Title: Targeted metabolite and lipid concentrations in serum from men without prostate cancer

Serum from men without prostate cancer was collected as controls in a prostate cancer study of ancestry-verified African American and European American men. It was measured with a commercial targeted kit. The kit covers amino acids, biogenic amines, acylcarnitines, phosphatidylcholines, lysophosphatidylcholines, sphingomyelins and hexose. It reads out absolute concentrations using chromatography coupled to tandem mass spectrometry and flow-injection analysis.

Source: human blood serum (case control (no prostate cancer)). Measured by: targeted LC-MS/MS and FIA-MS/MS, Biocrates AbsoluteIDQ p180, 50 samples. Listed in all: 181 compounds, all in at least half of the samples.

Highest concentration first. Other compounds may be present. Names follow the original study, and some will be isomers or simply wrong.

Glucose; Glutamine: detected in 49 of 50; PC 34:2; Alanine: detected in 48 of 50; PC 36:2; PC 36:4; Glycine: detected in 49 of 50; Proline: detected in 49 of 50; Valine: detected in 49 of 50; Lysine: detected in 49 of 50; PC 34:1; Leucine: detected in 49 of 50; PC 36:3; Threonine: detected in 48 of 50; PC 38:4; Glutamic acid: detected in 49 of 50.
Creatinine: detected in 49 of 50; Ornithine: detected in 49 of 50; Serine: detected in 49 of 50; LPC 16:0; Histidine: detected in 49 of 50; Taurine: detected in 49 of 50; SM 34:0;O2; Isoleucine: detected in 49 of 50; Tyrosine: detected in 49 of 50; PC 38:6; Phenylalanine: detected in 49 of 50; Arginine: detected in 49 of 50; Tryptophan: detected in 49 of 50; PC 38:5; Asparagine: detected in 49 of 50; Carnitine.
PC 38:3; Citrulline: detected in 48 of 50; PC 36:1; LPC 18:0; LPC 18:2; Methionine: detected in 49 of 50; PC 36:5; PC 40:6; PC O-36:4; PC O-38:5; PC 34:3; LPC 18:1; SM 42:1;O2; PC 32:0; SM 36:0;O2; PC O-36:5.
trans-4-Hydroxyproline; PC O-38:4; PC O-36:2; PC 32:1; SM 34:1;O2; PC O-34:2; Aspartic acid: detected in 49 of 50; PC O-34:3; SM 42:0;O2; PC O-34:1; SM 36:1;O2; PC O-38:6; PC 40:5; PC O-36:3; LPC 20:4; PC O-36:1.
SM 40:1;O3; CAR 2:0; PC 32:2; PC O-40:6; SM 40:2;O3; SM 32:1;O3; LPC 14:0; PC O-40:5; PC O-38:3; PC 40:4; PC O-32:1; PC 38:0; PC 36:0; LPC 16:1; Kynurenine; PC 34:4.
SM 34:1;O3; PC 30:0; PC O-38:0; PC O-40:4; LPC 20:3; PC 28:1; PC O-38:2: detected in 49 of 50; LPC 17:0; PC O-42:5; PC O-34:0; SDMA; PC O-40:1; PC 36:6; PC O-40:2; PC O-44:5; PC O-44:6.
Methionine sulfoxide; PC O-32:2; PC 32:3; PC O-36:0; PC O-40:3; PC 38:1; N-Acetylornithine: detected in 37 of 50; PC O-42:4; PC O-42:0; PC O-42:3: detected in 48 of 50; ADMA: detected in 49 of 50; SM 42:1;O3; PC 26:0; PC 42:0; PC O-42:2; CAR 3:0.
PC 40:3; PC 42:6; PC 40:1; PC O-42:1; SM 38:2;O2: detected in 49 of 50; LPC 28:1; PC 42:1; Histamine; LPC 28:0; Serotonin: detected in 49 of 50; CAR 4:0; PC 42:5: detected in 49 of 50; PC 40:2: detected in 49 of 50; Spermine; PC O-38:1: detected in 48 of 50; Dopamine: detected in 43 of 50.
PC O-44:4; Spermidine; PC 42:2: detected in 49 of 50; CAR 5:0; PC O-30:0; CAR 10:0; LPC 26:0; CAR 18:1; CAR 10:1; CAR 12:1; CAR 8:0; LPC 24:0; PC 42:4; SM 44:1;O2: detected in 49 of 50; CAR 16:0; PC O-30:1.
CAR 12:0; Putrescine; LPC 26:1; CAR 12:0;DC; CAR 18:2; PC O-44:3: detected in 49 of 50; PC 30:2: detected in 45 of 50; PC 24:0; PC O-30:2; CAR 6:0 or CAR 4:1;DC; SM 44:0;O2; CAR 10:2; Carnosine: detected in 25 of 50; CAR 18:0; CAR 5:0;OH or CAR 4:0;DC;Me; CAR 14:1.
CAR 4:0;OH or CAR 3:0;DC; CAR 14:0; CAR 5:1; CAR 9:0; CAR 3:0;OH; CAR 16:1; CAR 14:2; CAR 7:0;DC; CAR 16:2;OH; CAR 5:0;DC or CAR 6:0;OH; CAR 5:0;DC;Me; CAR 5:1;DC; CAR 14:1;OH; CAR 4:1; CAR 18:1;OH; CAR 6:1.
CAR 16:2; CAR 16:0;OH; CAR 14:2;OH; CAR 16:1;OH; CAR 3:1.

Glucose leads by a wide margin, as expected for circulating hexose, followed by glutamine, PC 34:2, alanine and other free amino acids. Phosphatidylcholines such as PC 34:2 and PC 36:2 are the most plentiful lipid species. Free carnitine ranks well above acetylcarnitine (CAR 2:0), and longer acylcarnitines sit near the bottom. Lipids are reported only as total carbons and double bonds, so each entry can cover several isomeric species.